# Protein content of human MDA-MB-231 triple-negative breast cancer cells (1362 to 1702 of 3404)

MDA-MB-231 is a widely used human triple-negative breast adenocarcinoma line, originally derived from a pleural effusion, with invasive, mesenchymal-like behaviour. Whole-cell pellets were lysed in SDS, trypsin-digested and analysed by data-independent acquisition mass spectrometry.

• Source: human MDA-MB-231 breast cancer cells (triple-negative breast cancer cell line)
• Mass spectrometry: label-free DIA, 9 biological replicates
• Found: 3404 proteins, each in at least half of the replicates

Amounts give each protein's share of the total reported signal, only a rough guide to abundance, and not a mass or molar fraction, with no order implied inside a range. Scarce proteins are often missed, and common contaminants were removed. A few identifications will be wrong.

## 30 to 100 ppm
AASDHPPT (L-aminoadipate-semialdehyde dehydrogenase-phosphopantetheinyl transferase); ABHD14B (Putative protein-lysine deacylase ABHD14B); ACAA1 (3-ketoacyl-CoA thiolase, peroxisomal); ACIN1 (Apoptotic chromatin condensation inducer in the nucleus); ACSL1 (Long-chain-fatty-acid--CoA ligase 1); ACSL5 (Long-chain-fatty-acid--CoA ligase 5); ADAM10 (Disintegrin and metalloproteinase domain-containing protein 10); ADSL (Adenylosuccinate lyase); AGPS (Alkyldihydroxyacetonephosphate synthase, peroxisomal); AHCYL1 (S-adenosylhomocysteine hydrolase-like protein 1); AIFM2 (Ferroptosis suppressor protein 1); AIP (AH receptor-interacting protein); AKR7A2 (Aflatoxin B1 aldehyde reductase member 2); ALDH2 (Aldehyde dehydrogenase, mitochondrial); ALDH7A1 (Alpha-aminoadipic semialdehyde dehydrogenase); ALG2 (Alpha-1,3/1,6-mannosyltransferase ALG2); ANKRD17 (Ankyrin repeat domain-containing protein 17); AP1G1 (AP-1 complex subunit gamma-1); AP2A2 (AP-2 complex subunit alpha-2); AP3B1 (AP-3 complex subunit beta-1); APLP2 (Amyloid beta precursor like protein 2); APP (Amyloid-beta precursor protein); ARFGAP2 (ADP-ribosylation factor GTPase-activating protein 2); ARHGAP18 (Rho GTPase-activating protein 18); ARHGEF7 (Rho guanine nucleotide exchange factor 7); ARMC6 (Armadillo repeat-containing protein 6); ATAD1 (Outer mitochondrial transmembrane helix translocase); ATP2B1 (Plasma membrane calcium-transporting ATPase 1); ATP2B4 (Plasma membrane calcium-transporting ATPase 4); ATP5F1E/ATP5F1EP2 (ATP synthase F(1) complex subunit epsilon, mitochondrial).
ATP5MF (ATP synthase F(0) complex subunit f, mitochondrial); ATP5MK (ATP synthase F(0) complex subunit k, mitochondrial); ATP6V1B2 (V-type proton ATPase subunit B, brain isoform); ATXN10 (Ataxin-10); ATXN2L (Ataxin-2-like protein); BAG3 (BAG family molecular chaperone regulator 3); BCAT2 (Branched-chain-amino-acid aminotransferase, mitochondrial); BCLAF1 (Bcl-2-associated transcription factor 1); BID (BH3-interacting domain death agonist); BLMH (Bleomycin hydrolase); BOP1 (Ribosome biogenesis protein BOP1); BPNT1 (3'(2'),5'-bisphosphate nucleotidase 1); BTF3 (Transcription factor BTF3); BZW2 (eIF5-mimic protein 1); CAMK2D (Calcium/calmodulin-dependent protein kinase type II subunit delta); CAP2 (Adenylyl cyclase-associated protein 2); CAPZA2 (F-actin-capping protein subunit alpha-2); CARS1 (Cysteine--tRNA ligase, cytoplasmic); CASK (Peripheral plasma membrane protein CASK); CBX5 (Chromobox protein homolog 5); CCDC9 (Coiled-coil domain-containing protein 9); CCN1 (CCN family member 1); CD2AP (CD2-associated protein); CD2BP2 (CD2 antigen cytoplasmic tail-binding protein 2); CD46 (Membrane cofactor protein); CD74 (HLA class II histocompatibility antigen gamma chain); CDC5L (Cell division cycle 5-like protein); CELF1 (CUGBP Elav-like family member 1); CHCHD4 (Mitochondrial intermembrane space import and assembly protein 40); CHD4 (Chromodomain-helicase-DNA-binding protein 4).
CHMP1A (Charged multivesicular body protein 1a); CHMP2A (Charged multivesicular body protein 2a); CHMP5 (Charged multivesicular body protein 5); CHTOP (Chromatin target of PRMT1 protein); CISD2 (CDGSH iron-sulfur domain-containing protein 2); CLPTM1 (Putative lipid scramblase CLPTM1); CNPY2 (Protein canopy homolog 2); COA7 (Cytochrome c oxidase assembly factor 7); COPS3 (COP9 signalosome complex subunit 3); COX7A2 (Cytochrome c oxidase subunit 7A2, mitochondrial); CPPED1 (Serine/threonine-protein phosphatase CPPED1); CRTAP (Cartilage-associated protein); CSNK2B (Casein kinase II subunit beta); CYB5A (Cytochrome b5); CYB5R1 (NADH-cytochrome b5 reductase 1); CYC1 (Cytochrome c1, heme protein, mitochondrial); DAD1 (Dolichyl-diphosphooligosaccharide--protein glycosyltransferase subunit DAD1); DDX23 (Probable ATP-dependent RNA helicase DDX23); DDX42 (ATP-dependent RNA helicase DDX42); DDX50 (ATP-dependent RNA helicase DDX50); DHRS4 (Dehydrogenase/reductase SDR family member 4); DHX29 (ATP-dependent RNA helicase DHX29); DHX30 (ATP-dependent RNA helicase DHX30); DIABLO (Diablo IAP-binding mitochondrial protein); DKC1 (H/ACA ribonucleoprotein complex subunit DKC1); DNAJB6 (DnaJ homolog subfamily B member 6); DNM1L (Dynamin-1-like protein); DRAP1 (Dr1-associated corepressor); DSP (Desmoplakin); DST (Dystonin).
DYNC1LI2 (Cytoplasmic dynein 1 light intermediate chain 2); ECH1 (Delta(3,5)-Delta(2,4)-dienoyl-CoA isomerase, mitochondrial); ECI2 (Enoyl-CoA delta isomerase 2); EDIL3 (EGF-like repeat and discoidin I-like domain-containing protein 3); EHMT1 (Histone-lysine N-methyltransferase EHMT1); EIF1B/EIF1 (Eukaryotic translation initiation factor 1b); EIF2A (Eukaryotic translation initiation factor 2A); EIF2AK2 (Interferon-induced, double-stranded RNA-activated protein kinase); EIF4G2 (Eukaryotic translation initiation factor 4 gamma 2); ENDOD1 (Endonuclease domain-containing 1 protein); ERAP1 (Endoplasmic reticulum aminopeptidase 1); ERLIN2 (Erlin-2); EXOC7 (Exocyst complex component 7); FAF2 (FAS-associated factor 2); FAM114A1 (Protein NOXP20); FAM120A (Constitutive coactivator of PPAR-gamma-like protein 1); FDX1 (Adrenodoxin, mitochondrial); FIS1 (Mitochondrial fission 1 protein); FMNL1 (Formin-like protein 1); FTSJ3 (pre-rRNA 2'-O-ribose RNA methyltransferase FTSJ3); FUBP3 (Far upstream element-binding protein 3); GALE (UDP-glucose 4-epimerase); GBP1 (Guanylate-binding protein 1); GBP2 (Guanylate-binding protein 2); GET3 (ATPase GET3); GGCT (Gamma-glutamylcyclotransferase); GHITM (Growth hormone-inducible transmembrane protein); GIPC1 (PDZ domain-containing protein GIPC1); GMPS (GMP synthase [glutamine-hydrolyzing]); GNAI3 (Guanine nucleotide-binding protein G(i) subunit alpha-3).
GPS1 (COP9 signalosome complex subunit 1); GPX1 (Glutathione peroxidase 1); GRB2 (Growth factor receptor-bound protein 2); GRN (Progranulin); GRSF1 (G-rich sequence factor 1); GRWD1 (Glutamate-rich WD repeat-containing protein 1); GSR (Glutathione reductase, mitochondrial); GTPBP4 (GTP-binding protein 4); H1-10 (Histone H1.10); H6PD (GDH/6PGL endoplasmic bifunctional protein); HACD3 (Very-long-chain (3R)-3-hydroxyacyl-CoA dehydratase 3); HAT1 (Histone acetyltransferase type B catalytic subunit); HDGFL2 (Hepatoma-derived growth factor-related protein 2); HMGCS1 (Hydroxymethylglutaryl-CoA synthase, cytoplasmic); HSPA14 (Heat shock 70 kDa protein 14); HYI (Putative hydroxypyruvate isomerase); HYPK (Huntingtin-interacting protein K); IDE (Insulin-degrading enzyme); IFI16 (Gamma-interferon-inducible protein 16); IFIT3 (Interferon-induced protein with tetratricopeptide repeats 3); IGF2R (Cation-independent mannose-6-phosphate receptor); IRGQ (Immunity-related GTPase family Q protein); ITPR3 (Inositol 1,4,5-trisphosphate-gated calcium channel ITPR3); IVD (Isovaleryl-CoA dehydrogenase, mitochondrial); JAGN1 (Protein jagunal homolog 1); KARS1 (Lysine--tRNA ligase); KGD4 (Alpha-ketoglutarate dehydrogenase component 4); KIF11 (Kinesin-like protein KIF11); KIF2A (Kinesin-like protein KIF2A); KIFBP (KIF-binding protein).
KPNA1 (Importin subunit alpha-5); KPNA3 (Importin subunit alpha-4); LEMD2 (LEM domain-containing protein 2); LGALS3BP (Galectin-3-binding protein); LMF2 (Lipase maturation factor 2); LMO7 (LIM domain only protein 7); LRBA (Lipopolysaccharide-responsive and beige-like anchor protein); LRRC40 (Leucine-rich repeat-containing protein 40); LRRFIP1 (Leucine-rich repeat flightless-interacting protein 1); LSS (Lanosterol synthase); MAD2L1 (Mitotic spindle assembly checkpoint protein MAD2A); MAVS (Mitochondrial antiviral-signaling protein); MBNL1 (Muscleblind-like protein 1); MESD (LRP chaperone MESD); MMS19 (MMS19 nucleotide excision repair protein homolog); MRM3 (rRNA methyltransferase 3, mitochondrial); MRPL11 (Large ribosomal subunit protein uL11m); MRPL53 (Large ribosomal subunit protein mL53); MSH6 (DNA mismatch repair protein Msh6); MVB12A (Multivesicular body subunit 12A); MYG1 (MYG1 exonuclease); MYH10 (Myosin-10); NAA10 (N-alpha-acetyltransferase 10); NAA50 (N-alpha-acetyltransferase 50); NAGK (N-acetyl-D-glucosamine kinase); NAPA (Alpha-soluble NSF attachment protein); NAPG (Gamma-soluble NSF attachment protein); NAT10 (RNA cytidine acetyltransferase); NCAPD2 (Condensin complex subunit 1); NCAPH (Condensin complex subunit 2).
NCBP1 (Nuclear cap-binding protein subunit 1); NCKAP1 (Nck-associated protein 1); NCOA5 (Nuclear receptor coactivator 5); NDC80 (Kinetochore protein NDC80 homolog); NDUFA4 (Cytochrome c oxidase subunit NDUFA4); NDUFA5 (NADH dehydrogenase [ubiquinone] 1 alpha subcomplex subunit 5); NDUFA9 (NADH dehydrogenase [ubiquinone] 1 alpha subcomplex subunit 9, mitochondrial); NDUFAF2 (NADH dehydrogenase [ubiquinone] 1 alpha subcomplex assembly factor 2); NDUFB11 (NADH dehydrogenase [ubiquinone] 1 beta subcomplex subunit 11, mitochondrial); NDUFB5 (NADH dehydrogenase [ubiquinone] 1 beta subcomplex subunit 5, mitochondrial); NDUFS1 (NADH-ubiquinone oxidoreductase 75 kDa subunit, mitochondrial); NDUFS7 (NADH dehydrogenase [ubiquinone] iron-sulfur protein 7, mitochondrial); NENF (Neudesin); NHERF1 (Na(+)/H(+) exchange regulatory cofactor NHE-RF1); NHP2 (H/ACA ribonucleoprotein complex subunit 2); NOLC1 (Nucleolar and coiled-body phosphoprotein 1); NPC1 (NPC intracellular cholesterol transporter 1); NRAS (GTPase NRas); NRDC (Nardilysin); NSUN2 (RNA cytosine C(5)-methyltransferase NSUN2); NUCB1 (Nucleobindin-1); NUDCD2 (NudC domain-containing protein 2); NUDCD3 (NudC domain-containing protein 3); NUDT21 (Cleavage and polyadenylation specificity factor subunit 5); NUDT3 (Diphosphoinositol polyphosphate phosphohydrolase 1); NUP93 (Nuclear pore complex protein Nup93); OGFR (Opioid growth factor receptor); OSBP (Oxysterol-binding protein 1); OSGEP (tRNA N6-adenosine threonylcarbamoyltransferase); OTUB1 (Ubiquitin thioesterase OTUB1).
PAFAH1B2 (Platelet-activating factor acetylhydrolase IB subunit alpha2); PAIP1 (Polyadenylate-binding protein-interacting protein 1); PALLD (Palladin); PARVA (Alpha-parvin); PCYT1A (Choline-phosphate cytidylyltransferase A); PCYT2 (Ethanolamine-phosphate cytidylyltransferase); PDCD10 (Programmed cell death protein 10); PEPD (Xaa-Pro dipeptidase); PES1 (Pescadillo homolog); PFKL (ATP-dependent 6-phosphofructokinase, liver type); PGM3 (Phosphoacetylglucosamine mutase); PGP (Glycerol-3-phosphate phosphatase); PHYHD1 (Phytanoyl-CoA dioxygenase domain-containing protein 1); PITRM1 (Presequence protease, mitochondrial); PKP2 (Plakophilin-2); PLCB3 (1-phosphatidylinositol 4,5-bisphosphate phosphodiesterase beta-3); PLD3 (5'-3' exonuclease PLD3); PNP (Purine nucleoside phosphorylase); POLR1C (DNA-directed RNA polymerases I and III subunit RPAC1); POLR1D (DNA-directed RNA polymerases I and III subunit RPAC2); POLR1E (DNA-directed RNA polymerase I subunit RPA49); PPCS (Phosphopantothenate--cysteine ligase); PPM1G (Protein phosphatase 1G); PPP1R14B (Protein phosphatase 1 regulatory subunit 14B); PPP1R18 (Phostensin); PPP1R7 (Protein phosphatase 1 regulatory subunit 7); PPP2R2A (Serine/threonine-protein phosphatase 2A 55 kDa regulatory subunit B alpha isoform); PPP2R5D (Serine/threonine-protein phosphatase 2A 56 kDa regulatory subunit delta isoform); PPP4C (Serine/threonine-protein phosphatase 4 catalytic subunit); PREP (Prolyl endopeptidase).
PRKAR2A (cAMP-dependent protein kinase type II-alpha regulatory subunit); PRKCA (Protein kinase C alpha type); PRMT5 (Protein arginine N-methyltransferase 5); PRRC1 (Protein PRRC1); PSMB9 (Proteasome subunit beta type-9); PSPH (Phosphoserine phosphatase); PTPA (Serine/threonine-protein phosphatase 2A activator); PURA (Transcriptional activator protein Pur-alpha); PVR (Poliovirus receptor); QDPR (Dihydropteridine reductase); RAB5B (Ras-related protein Rab-5B); RAD50 (DNA repair protein RAD50); RANBP3 (Ran-binding protein 3); RAP1GDS1 (Rap1 GTPase-GDP dissociation stimulator 1); RBM12B (RNA-binding protein 12B); RBM4 (RNA-binding protein 4); RELA (Transcription factor p65); RFC4 (Replication factor C subunit 4); RIGI (Antiviral innate immune response receptor RIG-I); RPA3 (Replication protein A 14 kDa subunit); RPL37 (Large ribosomal subunit protein eL37); RRAS (Ras-related protein R-Ras); RRM1 (Ribonucleoside-diphosphate reductase large subunit); RRP1 (Ribosomal RNA processing protein 1 homolog A); RRP1B (Ribosomal RNA processing protein 1 homolog B); SAE1 (SUMO-activating enzyme subunit 1); SAR1B (Small COPII coat GTPase SAR1B); SART1 (U4/U6.U5 tri-snRNP-associated protein 1); SART3 (Spliceosome associated factor 3, U4/U6 recycling protein); SCAMP3 (Secretory carrier-associated membrane protein 3).
SCARB2 (Lysosome membrane protein 2); SCCPDH (Saccharopine dehydrogenase-like oxidoreductase); SCFD1 (Sec1 family domain-containing protein 1); SDHB (Succinate dehydrogenase [ubiquinone] iron-sulfur subunit, mitochondrial); SF3B6 (Splicing factor 3B subunit 6); SH3BGRL (Adapter SH3BGRL); SLC25A22 (Mitochondrial glutamate carrier 1); SLK (STE20-like serine/threonine-protein kinase); SMAD2 (Mothers against decapentaplegic homolog 2); SMC1A (Structural maintenance of chromosomes protein 1A); SNX2 (Sorting nexin-2); SOD2 (Superoxide dismutase [Mn], mitochondrial); SORD (Sorbitol dehydrogenase); SRP54 (Signal recognition particle subunit SRP54); SRPK1 (SRSF protein kinase 1); SRSF11 (Serine/arginine-rich splicing factor 11); SRSF4 (Serine/arginine-rich splicing factor 4); SRSF5 (Serine/arginine-rich splicing factor 5); SRSF9 (Serine/arginine-rich splicing factor 9); STAM (Signal transducing adapter molecule 1); STAT1 (Signal transducer and activator of transcription 1-alpha/beta); STAU1 (Double-stranded RNA-binding protein Staufen homolog 1); STIM1 (Stromal interaction molecule 1); STT3B (Dolichyl-diphosphooligosaccharide--protein glycosyltransferase subunit STT3B); STXBP1 (Syntaxin-binding protein 1); SUCLG1 (Succinate--CoA ligase [ADP/GDP-forming] subunit alpha, mitochondrial); SUGT1 (Protein SGT1 homolog); THOP1 (Thimet oligopeptidase); TIMM50 (Mitochondrial import inner membrane translocase subunit TIM50); TIPRL (TIP41-like protein).
TK1 (Thymidine kinase, cytosolic); TMED2 (Transmembrane emp24 domain-containing protein 2); TMED4 (Transmembrane emp24 domain-containing protein 4); TMED9 (Transmembrane emp24 domain-containing protein 9); TMEM205 (Transmembrane protein 205); TMEM245 (Transmembrane protein 245); TMEM43 (Transmembrane protein 43); TMEM59 (Transmembrane protein 59); TNKS1BP1 (182 kDa tankyrase-1-binding protein); TNPO3 (Transportin-3); TOMM70 (Mitochondrial import receptor subunit TOM70); TOR1AIP1 (Torsin-1A-interacting protein 1); TRAPPC3 (Trafficking protein particle complex subunit 3); TRIR (Telomerase RNA component interacting RNase); TSN (Translin); TTLL12 (Tubulin--tyrosine ligase-like protein 12); TWF1 (Twinfilin-1); TXLNA (Alpha-taxilin); UAP1 (UDP-N-acetylhexosamine pyrophosphorylase); UBAP2L (Ubiquitin-associated protein 2-like); UBE2C (Ubiquitin-conjugating enzyme E2 C); UBLCP1 (Ubiquitin-like domain-containing CTD phosphatase 1); UBXN1 (UBX domain-containing protein 1); UFD1 (Ubiquitin recognition factor in ER-associated degradation protein 1); UFM1 (Ubiquitin-fold modifier 1); UGDH (UDP-glucose 6-dehydrogenase); UPP1 (Uridine phosphorylase 1); UQCRH (Cytochrome b-c1 complex subunit 6, mitochondrial); USP10 (Ubiquitin carboxyl-terminal hydrolase 10); USP39 (Ubiquitin carboxyl-terminal hydrolase 39).
UTRN (Utrophin); VAC14 (Protein VAC14 homolog); VTA1 (Vacuolar protein sorting-associated protein VTA1 homolog); WDR43 (WD repeat-containing protein 43); XPO5 (Exportin-5); XPOT (Exportin-T); XRN2 (5'-3' exoribonuclease 2); YKT6 (Synaptobrevin homolog YKT6); YME1L1 (ATP-dependent zinc metalloprotease YME1L1); ZFPL1 (Zinc finger protein-like 1); ZFR (Zinc finger RNA-binding protein).